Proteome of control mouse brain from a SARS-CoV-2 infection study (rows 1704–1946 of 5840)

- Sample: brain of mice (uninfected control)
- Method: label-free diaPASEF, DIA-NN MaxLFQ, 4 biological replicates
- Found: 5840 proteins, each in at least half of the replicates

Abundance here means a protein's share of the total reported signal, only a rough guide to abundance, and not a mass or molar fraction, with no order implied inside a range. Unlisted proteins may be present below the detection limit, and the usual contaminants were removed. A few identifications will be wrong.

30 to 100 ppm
- Abhd6 (Monoacylglycerol lipase ABHD6) [Q8R2Y0]
- Ablim1 (Actin-binding LIM protein 1) [Q8K4G5]
- Acadm (Medium-chain specific acyl-CoA dehydrogenase, mitochondrial) [P45952]
- Acadvl (Very long-chain specific acyl-CoA dehydrogenase, mitochondrial) [P50544]
- Acin1 (Apoptotic chromatin condensation inducer in the nucleus) [Q9JIX8]
- Adgrb3 (Adhesion G protein-coupled receptor B3) [Q80ZF8]
- Adgrl3 (Adhesion G protein-coupled receptor L3) [Q80TS3]
- Agfg2 (Arf-GAP domain and FG repeat-containing protein 2) [Q80WC7]
- Agpat3 (1-acyl-sn-glycerol-3-phosphate acyltransferase gamma) [Q9D517]
- Aimp2 (Aminoacyl tRNA synthase complex-interacting multifunctional protein 2) [Q8R010]
- Akap5 (A-kinase anchor protein 5) [D3YVF0]
- Akr7a2 (Aflatoxin B1 aldehyde reductase member 2) [Q8CG76]
- Aldh3a2 (Aldehyde dehydrogenase family 3 member A2) [P47740]
- Ank1 (Ankyrin-1) [Q02357]
- Anxa2 (Annexin A2) [P07356]
- Ap3m2 (AP-3 complex subunit mu-2) [Q8R2R9]
- Aplp1 (Amyloid beta precursor like protein 1) [Q03157]
- Apmap (Adipocyte plasma membrane-associated protein) [Q9D7N9]
- Arf6 (ADP-ribosylation factor 6) [P62331]
- Arfgef2 (Brefeldin A-inhibited guanine nucleotide-exchange protein 2) [A2A5R2]
- Arhgap23 (Rho GTPase-activating protein 23) [Q69ZH9]
- Arhgap44 (Rho GTPase-activating protein 44) [Q5SSM3]
- Arl8b (ADP-ribosylation factor-like protein 8B) [Q9CQW2]
- Armc1 (Armadillo repeat-containing protein 1) [Q9D7A8]
- Astn1 (Astrotactin-1) [Q61137]
- Bles03 (UPF0696 protein C11orf68 homolog) [Q8VD62]
- Bpgm (Bisphosphoglycerate mutase) [P15327]
- Braf (Serine/threonine-protein kinase B-raf) [P28028]
- Brinp2 (BMP/retinoic acid-inducible neural-specific protein 2) [Q6DFY8]
- Brsk2 (Serine/threonine-protein kinase BRSK2) [Q69Z98]
- Cacna1a (Voltage-dependent P/Q-type calcium channel subunit alpha-1A) [P97445]
- Cacna2d3 (Voltage-dependent calcium channel subunit alpha-2/delta-3) [Q9Z1L5]
- Cacybp (Calcyclin-binding protein) [Q9CXW3]
- Calu (Calumenin) [O35887]
- Carhsp1 (Calcium-regulated heat stable protein 1) [Q9CR86]
- Cat (Catalase) [P24270]
- Ccdc47 (PAT complex subunit CCDC47) [Q9D024]
- Cdipt (CDP-diacylglycerol--inositol 3-phosphatidyltransferase) [Q8VDP6]
- Cdkl5 (Cyclin-dependent kinase-like 5) [Q3UTQ8]
- Cdv3 (Protein CDV3) [Q4VAA2]
- Chl1 (Neural cell adhesion molecule L1-like protein) [P70232]
- Chmp1b1/Chmp1b2 (Charged multivesicular body protein 1B1) [Q99LU0]
- Cit (Citron Rho-interacting kinase) [P49025]
- Clasp2 (CLIP-associating protein 2) [Q8BRT1]
- Cmpk2 (UMP-CMP kinase 2, mitochondrial) [Q3U5Q7]
- Cpne1 (Copine-1) [Q8C166]
- Cpne5 (Copine-5) [Q8JZW4]
- Cryz (Quinone oxidoreductase) [P47199]
- Cstf3 (Cleavage stimulation factor subunit 3) [Q99LI7]
- Cul2 (Cullin-2) [Q9D4H8]
- Cul5 (Cullin-5) [Q9D5V5]
- Czib (CXXC motif containing zinc binding protein) [Q8BHG2]
- Dagla (Diacylglycerol lipase-alpha) [Q6WQJ1]
- Dclk2 (Serine/threonine-protein kinase DCLK2) [Q6PGN3]
- Ddah2 (Putative hydrolase DDAH2) [Q99LD8]
- Dhx15 (ATP-dependent RNA helicase DHX15) [O35286]
- Dlgap1 (Disks large-associated protein 1) [Q9D415]
- Dlgap4 (Disks large-associated protein 4) [B1AZP2]
- Dnajb2 (DnaJ homolog subfamily B member 2) [Q9QYI5]
- Dock3 (Dedicator of cytokinesis protein 3) [Q8CIQ7]
- Dpp3 (Dipeptidyl peptidase 3) [Q99KK7]
- Echdc2 (Enoyl-CoA hydratase domain-containing protein 2, mitochondrial) [Q3TLP5]
- Eftud2 (116 kDa U5 small nuclear ribonucleoprotein component) [O08810]
- Eif1a/Eif1ax (Eukaryotic translation initiation factor 1A) [Q60872]
- Eif4a3 (Eukaryotic initiation factor 4A-III) [Q91VC3]
- Eif4g2 (Eukaryotic translation initiation factor 4 gamma 2) [Q62448]
- Eipr1 (EARP and GARP complex-interacting protein 1) [Q8K0G5]
- Emc1 (ER membrane protein complex subunit 1) [Q8C7X2]
- Erp29 (Endoplasmic reticulum resident protein 29) [P57759]
- Ethe1 (Persulfide dioxygenase ETHE1, mitochondrial) [Q9DCM0]
- Exoc1 (Exocyst complex component 1) [Q8R3S6]
- Exoc4 (Exocyst complex component 4) [O35382]
- Exoc8 (Exocyst complex component 8) [Q6PGF7]
- Exog (Nuclease EXOG, mitochondrial) [Q8C163]
- Faah (Fatty-acid amide hydrolase 1) [O08914]
- Faf2 (FAS-associated factor 2) [Q3TDN2]
- Fga (Fibrinogen alpha chain) [E9PV24]
- Fgg (Fibrinogen gamma chain) [Q8VCM7]
- Fkbp3 (Peptidyl-prolyl cis-trans isomerase FKBP3) [Q62446]
- Gabarapl1 (Gamma-aminobutyric acid receptor-associated protein-like 1) [Q8R3R8]
- Gabbr1 (Gamma-aminobutyric acid type B receptor subunit 1) [Q9WV18]
- Gabrb3 (Gamma-aminobutyric acid receptor subunit beta-3) [P63080]
- Gad1 (Glutamate decarboxylase 1) [P48318]
- Gak (Cyclin-G-associated kinase) [Q99KY4]
- Gcdh (Glutaryl-CoA dehydrogenase, mitochondrial) [Q60759]
- Gna11 (Guanine nucleotide-binding protein subunit alpha-11) [P21278]
- Gng7 (Guanine nucleotide-binding protein G(I)/G(S)/G(O) subunit gamma-7) [Q61016]
- Gripap1 (GRIP1-associated protein 1) [Q8VD04]
- Grm5 (Metabotropic glutamate receptor 5) [Q3UVX5]
- Grm7 (Metabotropic glutamate receptor 7) [Q68ED2]
- Gucy1a2 (guanylate cyclase) [F8VQK3]
- Hacd3 (Very-long-chain (3R)-3-hydroxyacyl-CoA dehydratase 3) [Q8K2C9]
- Herc1 (HECT and RLD domain containing E3 ubiquitin protein ligase family member 1) [E9PZP8]
- Hibch (3-hydroxyisobutyryl-CoA hydrolase, mitochondrial) [Q8QZS1]
- Hnrnph2 (Heterogeneous nuclear ribonucleoprotein H2) [P70333]
- Hsd17b4 (Peroxisomal multifunctional enzyme type 2) [P51660]
- Hycc2 (Hyccin 2) [Q8C729]
- Ide (Insulin-degrading enzyme) [Q9JHR7]
- Isca2 (Iron-sulfur cluster assembly 2 homolog, mitochondrial) [Q9DCB8]
- Kcnj10 (ATP-sensitive inward rectifier potassium channel 10) [Q9JM63]
- Kctd12 (BTB/POZ domain-containing protein KCTD12) [Q6WVG3]
- Klc1 (Kinesin light chain 1) [O88447]
- Kpna3 (Importin subunit alpha-4) [O35344]
- Ksr1 (Kinase suppressor of Ras 1) [Q61097]
- Lman2 (Vesicular integral-membrane protein VIP36) [Q9DBH5]
- Lrrc57 (Leucine-rich repeat-containing protein 57) [Q9D1G5]
- Mblac2 (Acyl-coenzyme A thioesterase MBLAC2) [Q8BL86]
- Mccc1 (Methylcrotonoyl-CoA carboxylase subunit alpha, mitochondrial) [Q99MR8]
- Mccc2 (Methylcrotonoyl-CoA carboxylase beta chain, mitochondrial) [Q3ULD5]
- Mmaa (Methylmalonic aciduria type A homolog, mitochondrial) [Q8C7H1]
- Myo1d (Unconventional myosin-Id) [Q5SYD0]
- Myo6 (Unconventional myosin-VI) [Q64331]
- Naca (Nascent polypeptide-associated complex subunit alpha, muscle-specific form) [P70670]
- Nae1 (NEDD8-activating enzyme E1 regulatory subunit) [Q8VBW6]
- Nbea (Neurobeachin) [Q9EPN1]
- Ncln (BOS complex subunit NCLN) [Q8VCM8]
- Ndufab1 (Acyl carrier protein, mitochondrial) [Q9CR21]
- Ndufaf4 (NADH dehydrogenase [ubiquinone] 1 alpha subcomplex assembly factor 4) [Q9D1H6]
- Nedd4 (E3 ubiquitin-protein ligase NEDD4) [P46935]
- Nedd8 (Ubiquitin-like protein NEDD8) [P29595]
- Nit2 (Omega-amidase NIT2) [Q9JHW2]
- Nmt1 (Glycylpeptide N-tetradecanoyltransferase 1) [O70310]
- Nt5m (5'(3')-deoxyribonucleotidase, mitochondrial) [Q8VCE6]
- Ntmt1 (N-terminal Xaa-Pro-Lys N-methyltransferase 1) [Q8R2U4]
- Ntng2 (Netrin-G2) [Q8R4F1]
- Nudt10/Nudt11 (Diphosphoinositol polyphosphate phosphohydrolase 3-alpha) [P0C027]
- Pdap1 (28 kDa heat- and acid-stable phosphoprotein) [Q3UHX2]
- Pdcd10 (Programmed cell death protein 10) [Q8VE70]
- Pde6d (Retinal rod rhodopsin-sensitive cGMP 3',5'-cyclic phosphodiesterase subunit delta) [O55057]
- Pdxdc1 (Pyridoxal-dependent decarboxylase domain-containing protein 1) [Q99K01]
- Pex14 (Peroxisomal membrane protein PEX14) [Q9R0A0]
- Pfdn2 (Prefoldin subunit 2) [O70591]
- Pgbd5 (PiggyBac transposable element-derived protein 5) [D3YZI9]
- Phf20l1 (PHD finger protein 20-like protein 1) [Q8CCJ9]
- Pitpnc1 (Cytoplasmic phosphatidylinositol transfer protein 1) [Q8K4R4]
- Pitpnm1 (Membrane-associated phosphatidylinositol transfer protein 1) [O35954]
- Plaa (Phospholipase A-2-activating protein) [P27612]
- Plch1 (1-phosphatidylinositol 4,5-bisphosphate phosphodiesterase eta-1) [Q4KWH5]
- Plch2 (1-phosphatidylinositol 4,5-bisphosphate phosphodiesterase eta-2) [A2AP18]
- Plpp3 (Phospholipid phosphatase 3) [Q99JY8]
- Plxna1 (Plexin-A1) [P70206]
- Plxnb1 (Plexin-B1) [Q8CJH3]
- Pmpca (Mitochondrial-processing peptidase subunit alpha) [Q9DC61]
- Pnp (Purine nucleoside phosphorylase) [P23492]
- Ppil1 (Peptidyl-prolyl cis-trans isomerase-like 1) [Q9D0W5]
- Ppm1b (Protein phosphatase 1B) [P36993]
- Ppp1r12a (Protein phosphatase 1 regulatory subunit 12A) [Q9DBR7]
- Ppp1r1b (Protein phosphatase 1 regulatory subunit 1B) [Q60829]
- Ppp2ca (Serine/threonine-protein phosphatase 2A catalytic subunit alpha isoform) [P63330]
- Ppp2r5d (Serine/threonine-protein phosphatase 2A 56 kDa regulatory subunit) [Q7TNL5]
- Ppp6c (Serine/threonine-protein phosphatase 6 catalytic subunit) [Q9CQR6]
- Ppp6r3 (Serine/threonine-protein phosphatase 6 regulatory subunit 3) [Q922D4]
- Praf2 (PRA1 family protein 2) [Q9JIG8]
- Preb (Guanine nucleotide-exchange factor SEC12) [Q9WUQ2]
- Prkcd (Protein kinase C delta type) [P28867]
- Prmt1 (Protein arginine N-methyltransferase 1) [Q9JIF0]
- Prrc2c (Protein PRRC2C) [Q3TLH4]
- Prrt1 (Proline-rich transmembrane protein 1) [O35449]
- Ptges2 (Prostaglandin E synthase 2) [Q8BWM0]
- Ptgr3 (Prostaglandin reductase-3) [Q8BGC4]
- Ptp4a2/Ptp4a1 (Protein tyrosine phosphatase type IVA 2) [O70274]
- Ptprd (Receptor-type tyrosine-protein phosphatase delta) [Q64487]
- Rab1b (Ras-related protein Rab-1B) [Q9D1G1]
- Rab2b (Ras-related protein Rab-2B) [P59279]
- Rab39b (Ras-related protein Rab-39B) [Q8BHC1]
- Rab6b (Ras-related protein Rab-6B) [P61294]
- Rap1gap2 (Rap1 GTPase-activating protein 2) [Q5SVL6]
- Rapgef4 (Rap guanine nucleotide exchange factor 4) [Q9EQZ6]
- Rars1 (Arginine--tRNA ligase, cytoplasmic) [Q9D0I9]
- Rbfox2 (RNA binding protein fox-1 homolog 2) [Q8BP71]
- Rbm8a (RNA-binding protein 8A) [Q9CWZ3]
- Rcc1 (Regulator of chromosome condensation) [Q8VE37]
- Rcn2 (Reticulocalbin-2) [Q8BP92]
- Reep2 (Receptor expression-enhancing protein 2) [Q8VCD6]
- Rilpl1 (RILP-like protein 1) [Q9JJC6]
- Rpl28 (Large ribosomal subunit protein eL28) [P41105]
- Sae1 (SUMO-activating enzyme subunit 1) [Q9R1T2]
- Safb (Scaffold attachment factor B1) [D3YXK2]
- Scyl2 (SCY1-like protein 2) [Q8CFE4]
- Serbp1 (SERPINE1 mRNA-binding protein 1) [Q9CY58]
- Serpinb1a (Leukocyte elastase inhibitor A) [Q9D154]
- Serpinb6 (Serpin B6) [Q60854]
- Sez6l2 (Seizure 6-like protein 2) [Q4V9Z5]
- Sf3b1 (Splicing factor 3B subunit 1) [Q99NB9]
- Shisa4 (Protein shisa-4) [Q8CA71]
- Sik3 (Serine/threonine-protein kinase SIK3) [Q6P4S6]
- Skt (Sickle tail protein) [A2AQ25]
- Slc12a2 (Solute carrier family 12 member 2) [P55012]
- Slc1a4 (Neutral amino acid transporter A) [O35874]
- Slc6a7 (Sodium-dependent proline transporter) [Q6PGE7]
- Slc9a6 (Sodium/hydrogen exchanger 6) [A1L3P4]
- Smarcc1/Smarcc2 (SWI/SNF complex subunit SMARCC1) [P97496]
- Sncg (Gamma-synuclein) [Q9Z0F7]
- Snrpa (U1 small nuclear ribonucleoprotein A) [Q62189]
- Snx1 (Sorting nexin-1) [Q9WV80]
- Snx2 (Sorting nexin-2) [Q9CWK8]
- Sord (Sorbitol dehydrogenase) [Q64442]
- Spcs2 (Signal peptidase complex subunit 2) [Q9CYN2]
- Specc1 (Cytospin-B) [Q5SXY1]
- Sptbn4 (Spectrin beta chain) [E9PX29]
- Srgap2 (SLIT-ROBO Rho GTPase-activating protein 2) [Q91Z67]
- Stim1 (Stromal interaction molecule 1) [P70302]
- Stk32c (Serine/threonine-protein kinase 32C) [Q8QZV4]
- Stt3b (Dolichyl-diphosphooligosaccharide--protein glycosyltransferase subunit STT3B) [Q3TDQ1]
- Stub1 (E3 ubiquitin-protein ligase CHIP) [Q9WUD1]
- Suclg2 (Succinate--CoA ligase [GDP-forming] subunit beta, mitochondrial) [Q9Z2I8]
- Sugp2 (SURP and G-patch domain-containing protein 2) [Q8CH09]
- Syt2 (Synaptotagmin-2) [P46097]
- Syt5 (Synaptotagmin-5) [Q9R0N5]
- Syt7 (Synaptotagmin-7) [Q9R0N7]
- Taok1 (Serine/threonine-protein kinase TAO1) [Q5F2E8]
- Tbr1 (T-box brain protein 1) [Q64336]
- Them6 (Protein THEM6) [Q80ZW2]
- Tiam2 (Rho guanine nucleotide exchange factor TIAM2) [Q6ZPF3]
- Timm29 (Mitochondrial import inner membrane translocase subunit Tim29) [Q8BGX2]
- Tln1 (Talin-1) [P26039]
- Tln2 (Talin-2) [Q71LX4]
- Tmem126a (Transmembrane protein 126A) [Q9D8Y1]
- Tnik (Traf2 and NCK-interacting protein kinase) [P83510]
- Tomm34 (Mitochondrial import receptor subunit TOM34) [Q9CYG7]
- Tomm5 (Mitochondrial import receptor subunit TOM5 homolog) [B1AXP6]
- Tpd52 (Tumor protein D52) [Q62393]
- Trappc1 (Trafficking protein particle complex subunit 1) [Q5NCF2]
- Trappc5 (Trafficking protein particle complex subunit 5) [Q9CQA1]
- Trappc6b (Trafficking protein particle complex subunit 6B) [Q9D289]
- Trpv2 (Transient receptor potential cation channel subfamily V member 2) [Q9WTR1]
- Tsg101 (Tumor susceptibility gene 101 protein) [Q61187]
- Tubg2 (Tubulin gamma-2 chain) [Q8VCK3]
- Tusc2 (Tumor suppressor candidate 2) [Q9WVF8]
- Txn2 (Thioredoxin, mitochondrial) [P97493]
- Txndc12 (Thioredoxin domain-containing protein 12) [Q9CQU0]
- U2surp (U2 snRNP-associated SURP motif-containing protein) [Q6NV83]
- Ufd1 (Ubiquitin recognition factor in ER-associated degradation protein 1) [P70362]
- Ufsp2 (Ufm1-specific protease 2) [Q99K23]
- Uqcr11 (Cytochrome b-c1 complex subunit 10) [Q9CPX8]
- Vat1l (Synaptic vesicle membrane protein VAT-1 homolog-like) [Q80TB8]
- Vbp1 (Prefoldin subunit 3) [P61759]
- Vps25 (Vacuolar protein-sorting-associated protein 25) [Q9CQ80]
- Vps29 (Vacuolar protein sorting-associated protein 29) [Q9QZ88]
- Vps33a (Vacuolar protein sorting-associated protein 33A) [Q9D2N9]
- Vta1 (Vacuolar protein sorting-associated protein VTA1 homolog) [Q9CR26]
- Xpo7 (Exportin-7) [Q9EPK7]
- Znf207 (BUB3-interacting and GLEBS motif-containing protein ZNF207) [Q9JMD0]